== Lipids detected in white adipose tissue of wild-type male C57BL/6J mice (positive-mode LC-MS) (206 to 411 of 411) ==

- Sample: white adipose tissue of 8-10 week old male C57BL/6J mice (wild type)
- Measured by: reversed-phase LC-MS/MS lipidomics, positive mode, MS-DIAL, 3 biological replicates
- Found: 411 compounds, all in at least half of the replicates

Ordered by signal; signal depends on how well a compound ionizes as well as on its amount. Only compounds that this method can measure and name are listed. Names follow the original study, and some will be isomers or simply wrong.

TG 15:0_18:2_22:6; DG 12:0_18:2; SM 37:1;O3; TG 10:0_14:0_16:0; PE 16:1_18:2; PE 34:2; PE P-18:0/20:5; PE 40:5; PE 36:2; PC O-36:5; PE P-18:0/22:5; TG 11:0_18:1_18:2; LPE 18:0; PC 36:5.
TG 22:1_18:2_18:2; DG 18:0_20:4; PI 36:3; Cer 18:1;O2/16:0; DG 16:0_22:5; PS 40:6; SM 18:2;O2/23:0; PE 38:3; PC 34:3; TG 9:0_16:0_18:2; PC 32:1; PS 38:3; PC O-36:4; PE O-40:10.
CAR 14:0; SM 36:2;O2; PE 40:8; CL 36:3_36:4; PC O-42:9; NAE 17:1; TG 18:1_18:1_22:5; PC O-34:1; PE 38:7; TG 16:0_18:2_24:5; TG 16:1_20:5_22:6; TG 9:0_18:2_18:2; PS 40:7; PC O-38:5.
DG 17:0_18:1; PC 33:1; PC 31:0; PE 36:3; PC O-34:2; NAE 18:0; PC O-32:0; TG 14:0_16:0_17:0; TG 16:1_18:2_16:4; PC 38:2; TG 14:0_18:2_16:4; SM 41:1;O2; TG 18:0_18:1_20:1; PE 38:6.
Cer 18:1;O2/22:0; PC 33:0; DG 18:2_20:5; TG 10:0_18:2_18:3; TG 9:0_18:1_18:2; PC 16:1_16:1; CAR 18:2; DG 16:0_20:4; PE 48:13; LPE 16:0; TG 16:0_18:0_20:1; TG 18:1_18:1_22:1; TG 18:1_18:1_22:6; SM 33:1;O2.
LPC 20:4; PC 35:2; DG 12:0_16:0; PC O-37:2; CL 36:4_36:4; PE P-18:0/18:2; LPC 22:6; TG 16:0_15:1_20:5; DG 15:0_16:0; SM 38:2;O2; Cer 18:2;O2/24:1; PC 33:2; TG 22:1_18:2_18:3; TG 14:0_15:0_16:1.
DG 19:0_18:1; TG 15:0_16:0_18:0; NAE 18:2; DG 18:2_20:4; DG 18:2_22:5; PE P-18:1/18:2; TG 15:1_18:2_18:3; PI 36:2; TG 20:1_18:2_20:2; Cer 18:2;O2/23:0; TG 14:0_14:0_16:0; NAE 17:0; DG 18:0_18:0; TG 8:0_16:0_16:0.
PG 16:0_18:1; DG 16:1_22:6; SM 39:1;O2; TG 18:1_20:5_20:5; TG 16:0_18:1_22:1; PE P-18:2/22:6; PI 40:6; PC 37:3; PE 35:2; PE 36:5; TG 18:1_18:2_24:6; CAR 18:0; PE P-18:0/18:1; LPC 17:0.
DG 18:1_19:1; LPE O-16:1; PE 16:0_16:1; DG 19:1_18:2; PC 36:0; PI 38:6; SM 41:2;O2; PS 38:6; TG 16:0_20:0_18:1; PI 37:4; TG 11:0_18:1_18:3; LPE 18:1; PS 38:5; PE P-16:0/22:4.
PC 38:7; TG 9:0_16:0_18:1; DG O-19:2_18:2; SM 42:1;O2; TG 13:0_18:2_18:3; PC 35:3; LPE 22:6; PE P-18:1/18:1; PE 40:7; PI 38:3; SM 36:0;O2; PE 40:6; LPE 18:2; TG 18:2_20:5_22:6.
PE 36:1; SM 34:1;O3; TG 19:1_20:1_18:2; PE P-16:0/16:1; PE 39:6; SM 39:0;O3; SM 32:1;O2; TG 18:0_18:1_19:1; TG 17:0_18:0_18:1; DG 18:1_22:5; DG 16:0_19:0; PE P-18:1/22:5; PC O-44:11; PE O-42:10.
LPC 19:0; PC 39:5; PE 34:1; DG 15:0_16:1; PC 37:1; PE 37:2; PE 37:4; DG 16:0_17:0; LPC 20:0; LPE 20:4; PS 34:2; LPC 20:3; Cer 18:2;O2/16:0; PI 40:5.
Cer 18:1;O2/18:0; PS 41:6; BMP 22:6_22:6; TG 16:0_19:0_18:1; SM 42:2;O3; SM 42:1;O3; PE 35:1; SM 40:1;O3; PE 38:2; HexCer 18:1;O2/16:0; TG 18:2_22:6_22:6; TG 14:0_15:0_16:0; PI 36:1; LPC 16:1.
DG 18:1_24:1; PI 34:1; PE P-16:0/20:3; PI 36:5; PC O-32:1; TG 12:0_15:0_16:0; TG 10:0_12:0_12:0; LPC 20:1; PE 35:3; TG 20:1_22:1_18:2; TG 24:1_18:2_18:2; TG 16:0_17:0_18:0; PC 30:1; TG 18:0_18:1_22:1.
PE P-14:0/22:6; PC 42:7; TG 18:1_24:1_18:2; TG O-18:1_20:1_20:1; PC 42:6; TG O-16:0_16:0_18:2; TG O-16:0_18:1_18:2; PI 40:7; TG O-16:0_16:0_18:1; DG 14:0_14:0.